SUR1 – S-alkyl-thiohydroximate lyase SUR1, Arabidopsis thaliana

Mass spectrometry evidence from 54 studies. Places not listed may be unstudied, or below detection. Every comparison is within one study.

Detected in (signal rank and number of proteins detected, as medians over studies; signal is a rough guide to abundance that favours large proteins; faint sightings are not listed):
root [rank 890 of 5700 (6 studies, 620 to 1200)]
shoot [rank 800 of 4400 (5 studies, 730 to 2600)]
rosette [rank 770 of 3100 (4 studies, 550 to 1100)]
leaf epidermis [rank 910 of 3700 (1 study)]
leaf [rank 810 of 2600 (13 studies, middle half 760 to 1000)]
leaf epidermis (Arabidopsis thaliana with Fusarium graminearum) [rank 990 of 3600 (1 study)]
whole plant [rank 1200 of 4600 (5 studies, 350 to 3200)]
seedling [rank 1200 of 4000 (19 studies, middle half 770 to 1600)]
seedling (Arabidopsis thaliana with Actinacidiphila cocklensis) [rank 1600 of 2400 (1 study)]
cell suspension culture [rank 2400 of 4800 (1 study)]
seed [rank 3400 of 7800 (1 study)]

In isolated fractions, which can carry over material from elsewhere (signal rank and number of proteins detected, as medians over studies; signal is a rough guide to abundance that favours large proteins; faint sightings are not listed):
hypocotyl, cytosol [rank 300 of 2900 (1 study)]
leaf, ammonium sulfate fraction [rank 370 of 1300 (1 study)]

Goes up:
leaves of hydroponically grown Arabidopsis thaliana Col-0 wild-type plants | cold (5 °C, 7 days) in the dark vs 20 °C at standard light, both with dexamethasone | 2.4×
leaves of 5-week-old Arabidopsis thaliana Col-0 plants | 8 h high light vs normal light | 1.8× (n=4)
whole seedlings of Arabidopsis thaliana Col-0 grown 3 days in the dark | 72 h white light vs 0 h (etiolated) | 1.6× (n=3)
whole seedlings of Arabidopsis thaliana Col-0 grown 3 days in the dark | 96 h white light vs 0 h (etiolated) | 1.9× (n=3)
3-day-old Arabidopsis thaliana seedlings | bpg2-2 mutant vs wild type | 1.8× (n=3)
3-day-old Arabidopsis thaliana seedlings | bpg2 mutant with heterozygous uS10c deletion vs wild type | 1.6× (n=3)

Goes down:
Arabidopsis thaliana suspension cell cultures | phosphate vs phosphate-starved | 1.6× (n=4)
seeds of Arabidopsis thaliana accession Cvi-0 vs seeds of Arabidopsis thaliana accession Col-0 | Cvi-0 vs Col-0, imbibed seeds, monosomal fraction | 2.6× (n=3)
seeds of Arabidopsis thaliana accession Cvi-0 vs seeds of Arabidopsis thaliana accession Col-0 | Cvi-0 vs Col-0, imbibed seeds, polysomal fraction | 2.4× (n=3)